# Lipids in adult Drosophila melanogaster heads (reversed-phase, positive mode)

Pooled heads from control adult fruit flies were homogenized, and their lipids were profiled by reversed-phase liquid chromatography–mass spectrometry in positive ion mode. The flies served as genetic controls in a study of a Parkinson's disease model. Besides the brain and eyes, the head contains fat body tissue that stores triglycerides.

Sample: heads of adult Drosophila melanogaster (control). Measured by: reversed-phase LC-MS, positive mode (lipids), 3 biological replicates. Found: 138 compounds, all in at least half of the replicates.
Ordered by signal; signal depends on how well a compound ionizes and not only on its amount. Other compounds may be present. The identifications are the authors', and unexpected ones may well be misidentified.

PC 34:2
PC 34:1
PC 36:3
PC 32:1
PC 36:2
TG 46:2
TG 44:2
TG 48:2
TG 44:1
TG 48:1
TG 46:1
TG 50:2
PE 34:2
PE 36:3
PC 34:3
PC 32:2
LPC 18:2
TG 48:3
TG 42:0
PE P-36:1 or PE O-36:2
LPC 16:1
TG 50:1
PE P-36:2 or PE O-36:3
TG 50:3
PE 36:4
PC 32:0
LPC 18:1
LPE 18:2
PE 32:1
TG 47:1
DG 32:1
TG 46:3
TG 49:1
TG 52:2
TG 44:0
PC 36:1
TG 45:1
TG 43:1
LPE 18:1
TG 49:2
DG 32:2
TG 47:2
PC 30:1
LPC 16:0
LPE 16:1
TG 52:3
LPE 20:0
DG 34:2
DG 34:1
PC 38:6
TG 41:0
TG 52:1
TG 51:1
PC 34:0
LPE 18:3
PE 36:1
TG 46:0
PE 38:2
PE 38:6
PC 30:0
TG 50:4
TG 45:2
TG 52:4
TG 54:2
LPC 18:3
TG 43:0
PE 36:0
TG 56:2
PC 34:4
PC P-36:1 or PC O-36:2
DG 34:3
TG 54:1
PE 36:2
TG 54:3
DG 30:0
TG 48:0
Coenzyme Q9
LPC 14:0
PS 36:3
Sphingosine
PS 36:4
TG 48:4
DG 36:2
PE 34:0
CE 18:2
TG 43:2
TG 56:3
MG 16:1
TG 51:2
TG 51:3
DG 36:3
TG 49:3
DG 36:4
LPC 18:0
TG 56:1
TG 55:2
LPE 18:0
TG 54:4
TG 50:0
CE 18:1
PC P-34:1 or PC O-34:2
PE P-34:2 or PE O-34:3
PC 38:2
TG 46:4
LPE 16:0
DG 32:0
LPE 20:1
PI 36:3
MG 18:0
DG 36:1
PC P-36:2 or PC O-36:3
Cer 18:1;O2/16:0
PC P-34:0 or PC O-34:1
TG 53:3
PS 34:0
PI 36:4
DG 34:0
PI 34:2
PS 36:1
DG 36:0
PS 36:2
PI 32:1
PE 32:0
TG 55:3
Palmitoylethanolamide
PI 36:2
PC P-36:0 or PC O-36:1
PS 34:1
PC 36:0
PC 38:3
PI 34:1
MG 14:1
TG 53:2
PI 32:2
PE 38:5
PE P-34:1 or PE O-34:2
TG 56:4
LPC 20:2

Phosphatidylcholines, led by PC 34:2, and many medium-chain triglycerides (TG 44–50) dominate the list. Triglycerides with medium-length fatty acids, including some odd-chain species, are typical of Drosophila. The triglycerides likely come largely from head fat body rather than from neural tissue.